**KAR2 – Endoplasmic reticulum chaperone BiP in Saccharomyces cerevisiae [P16474]**

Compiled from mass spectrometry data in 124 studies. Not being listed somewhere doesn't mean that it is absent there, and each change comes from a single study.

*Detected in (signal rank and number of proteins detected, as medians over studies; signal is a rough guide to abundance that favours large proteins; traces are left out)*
- meiotic cells: rank 67 of 2600 (1 study)
- cultured cells: rank 160 of 2700 (98 studies, middle half 110 to 230)
- colonies: rank 240 of 2500 (1 study)

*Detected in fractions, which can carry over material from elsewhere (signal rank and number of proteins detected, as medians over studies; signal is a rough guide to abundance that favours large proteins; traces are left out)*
- cultured cells, ER membranes, Rtn1 immunoisolation: rank 1 of 1600 (1 study)
- cultured cells, 6,000 g pellet: rank 11 of 4000 (1 study)
- cultured cells, vacuoles: rank 10 of 1600 (4 studies, 8 to 29)
- cultured cells, 3,000 g pellet: rank 22 of 3900 (1 study)
- cultured cells, vacuolar membrane: rank 22 of 2600 (1 study)
- cultured cells, 1,000 g pellet: rank 40 of 3900 (1 study)
- cultured cells, crude membranes: rank 44 of 3500 (1 study)
- cultured cells, ER membranes, Elo3 immunoisolation: rank 36 of 2100 (1 study)
- cultured cells, carbonate-washed membranes: rank 67 of 2900 (1 study)
- cultured cells, nucleus: rank 74 of 3400 (2 studies, 47 to 100)
- cultured cells, 12,000 g pellet: rank 80 of 3600 (1 study)
- cultured cells, insoluble fraction: rank 130 of 3000 (2 studies, 120 to 140)
- cultured cells, 24,000 g pellet: rank 170 of 3400 (1 study)
- cultured cells, mitochondria: rank 180 of 2000 (6 studies, 140 to 280)
- cultured cells, soluble fraction: rank 200 of 2200 (4 studies, 150 to 240)
- cultured cells, chromatin: rank 310 of 4300 (2 studies, 270 to 360)
- cultured cells, ribosomes: rank 220 of 1900 (1 study)
- cultured cells, 78,000 g pellet: rank 590 of 2800 (1 study)

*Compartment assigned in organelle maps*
- endoplasmic reticulum: yeast cells

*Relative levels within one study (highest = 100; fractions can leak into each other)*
- fractions of cultured cells: ER membranes, Rtn1 immunoisolation 100, crude membranes 10, carbonate-washed membranes 9, whole 7
- fractions of cultured cells: 6,000 g pellet 100, 3,000 g pellet 92, 1,000 g pellet 80, 12,000 g pellet 47, down to cytosol 1

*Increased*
- wild-type Saccharomyces cerevisiae cells grown in SCD medium | tunicamycin (4 h) vs untreated | 5.3x (n=4)
- wild-type Saccharomyces cerevisiae cells grown in SCD medium | tunicamycin (2 h) vs untreated | 2.4x (n=4)
- wild-type Saccharomyces cerevisiae cells grown in SCD medium | rpn4 deletion vs wild type, both untreated | 2x (n=4)
- wild-type Saccharomyces cerevisiae cells grown in SCD medium | tunicamycin (4 h) vs untreated, in rpn4 deletion cells | 2.3x (n=4)
- Saccharomyces cerevisiae cultures (total lysate) | 37 °C for 30 min vs 25 °C | 1.9x (n=3)
- Saccharomyces cerevisiae cultures (total lysate) | 42 °C for 30 min vs 25 °C | 1.9x (n=3)
- soluble fraction of Saccharomyces cerevisiae cultures | 37 °C for 30 min vs 25 °C | 1.8x (n=6)
- soluble fraction of Saccharomyces cerevisiae cultures | 42 °C for 30 min vs 25 °C | 1.7x (n=6)
- soluble fraction of Saccharomyces cerevisiae cultures | 42 °C for 30 min then recovery at 25 °C vs 25 °C | 2x (n=3)
- BY4741 yeast cells | NatB catalytic subunit (naa20) knockout vs wild type, both in synthetic complete medium at 30 °C | 2x (n=4)
- Saccharomyces cerevisiae cells in culture, treated with bortezomib | heat stress 37 °C for 30 min vs 25 °C, both with bortezomib | 1.7x (n=3)
- Saccharomyces cerevisiae cells in culture, treated with bortezomib | heat stress 42 °C for 30 min vs 25 °C, both with bortezomib | 1.9x (n=3)
- Saccharomyces cerevisiae cells | 42 °C for 60 min vs 25 °C, wild type | 2.5x (n=3)
- Saccharomyces cerevisiae cells | 37 °C for 60 min vs 25 °C, wild type | 1.7x (n=2)
- Saccharomyces cerevisiae cells | 37 °C for 60 min vs 25 °C, Hsf1-depleted Msn2/4-deleted cells | 1.8x (n=3)
- Saccharomyces cerevisiae cells | 42 °C for 60 min vs 25 °C, Hsf1-depleted Msn2/4-deleted cells | 1.6x (n=3)
- diploid SK1 budding yeast cells | 10 h vs 0 h in sporulation medium | 1.6x (n=3)
- Saccharomyces cerevisiae BY4741 cells grown in YPD | 41°C for 4 h vs 25°C, in wild-type | 2.6x (n=3)
- formaldehyde cross-linked total lysate (low-speed clarified) of Saccharomyces cerevisiae cells expressing Myc-tagged Tpk3 | heat stress (39 C) vs unstressed | 2.6x (n=3)
- high-speed sedimentation fractions of cross-linked lysate of Saccharomyces cerevisiae cells expressing Myc-tagged Tpk3 | heat stress (39 C) vs unstressed, supernatant fraction | 2.3x (n=3)
- clarified lysate of Saccharomyces cerevisiae BY4742 cells from log-phase culture | desiccated and rehydrated soluble fraction vs total lysate | 1.6x (n=3)
- whole-cell homogenate of Saccharomyces cerevisiae (strain SSY122) cells grown in SCD medium | 8 mM DTT (2 h) vs untreated | 3.8x (n=3)
- whole-cell homogenate of Saccharomyces cerevisiae (strain SSY122) cells grown in SCD medium | 2 ug/ml tunicamycin (3 h) vs untreated | 5.1x (n=3)
- haploid Saccharomyces cerevisiae cells grown in SCD medium | prior heat shock vs no heat shock, 1 h glucose starvation | 2.5x (n=4)
- haploid Saccharomyces cerevisiae cells grown in SCD medium | prior heat shock vs no heat shock, 20 h glucose starvation | 2.7x (n=4)
- haploid Saccharomyces cerevisiae cells grown in SCD medium | prior heat shock vs no heat shock, 1 h glucose starvation with antimycin A | 2.4x (n=4)
- haploid Saccharomyces cerevisiae cells grown in SCD medium | prior heat shock vs no heat shock, 20 h glucose starvation with antimycin A | 2.4x (n=4)
- mitochondria isolated from Saccharomyces cerevisiae YPH499 cells | 37 °C vs 23 °C in wild type | 1.9x (n=4)

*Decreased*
- Saccharomyces cerevisiae cells | Hsf1 depletion with Msn2/Msn4 deletion vs wild type, at 42 °C for 60 min | 1.6x (n=3)
- Saccharomyces cerevisiae anchor-away strain cells | Hsf1 depletion with Msn2/Msn4 deletion vs control strain, at 42 °C for 30 min | 1.5x (n=3)
- whole cells of Saccharomyces cerevisiae strain BY4741 | oleate vs glucose as carbon source | 2.4x (n=4)

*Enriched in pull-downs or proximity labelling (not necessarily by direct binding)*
- anti-GFP pull-downs from rapamycin-treated Saccharomyces cerevisiae cells | eGFP-Atg8 pull-down vs untagged control | 2.8x (n=4)
- pull-downs with peptide-coupled SulfoLink beads from cytosolic fractions of Saccharomyces cerevisiae grown on glycerol medium | Tom6 Pfa trap-peptide pull-down vs cysteine-blocked control beads | 4.9x (n=3)
- streptavidin pull-downs of biotinylated proteins from isolated mitochondria of Saccharomyces cerevisiae | intermembrane space APEX vs no APEX, wild type | 13x (n=4)

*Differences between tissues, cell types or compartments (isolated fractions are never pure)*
- high-speed sedimentation fractions of cross-linked lysate of Saccharomyces cerevisiae cells expressing Myc-tagged Tpk3 | pellet vs supernatant fraction, unstressed | 2.8x lower (n=3)
- Saccharomyces cerevisiae cells expressing Elo3 bait grown in SCD complete medium | Elo3-isolated ER membranes vs whole cell lysate | 2.8x higher (n=3)
- Saccharomyces cerevisiae cells expressing Rtn1 bait grown in SCD complete medium | Rtn1-isolated ER membranes vs whole cell lysate | 2.9x higher (n=3)

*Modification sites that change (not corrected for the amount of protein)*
- S570 phosphorylation (P16474): Saccharomyces cerevisiae wild-type cells grown in synthetic dextrose complete medium | nitrogen starvation vs exponential growth, wild type | 2.2x higher (n=6)
- S574 phosphorylation (P16474): Saccharomyces cerevisiae cells grown in synthetic dextrose complete medium | rim15 deletion vs wild type, both treated with rapamycin for 1 h | 2.4x higher (n=3)
- S574 phosphorylation (P16474): Saccharomyces cerevisiae cells grown in SD medium | 8 days of starvation vs exponential growth, both untreated | quantified only in day 8 untreated (n=3)
- S574 phosphorylation (P16474): Saccharomyces cerevisiae wild-type cells grown in synthetic dextrose complete medium | nitrogen starvation vs exponential growth, wild type | 1.5x higher (n=6)
- S591 phosphorylation (P16474): Saccharomyces cerevisiae cells grown in SD medium | 8 days of starvation vs exponential growth, both untreated | quantified only in day 8 untreated (n=3)